Mus musculus Q3THJ6 (Uncharacterized protein)

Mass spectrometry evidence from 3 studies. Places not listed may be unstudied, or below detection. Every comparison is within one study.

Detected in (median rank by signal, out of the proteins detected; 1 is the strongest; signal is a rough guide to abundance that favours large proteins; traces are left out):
* anterior presomitic mesoderm — no. 83 of 7500 (1 study)
* posterior presomitic mesoderm — no. 85 of 7400 (1 study)
* somites — no. 87 of 7500 (1 study)
* fibroblasts — no. 340 of 7900 (1 study)
* thalamus — no. 1800 of 8800 (1 study)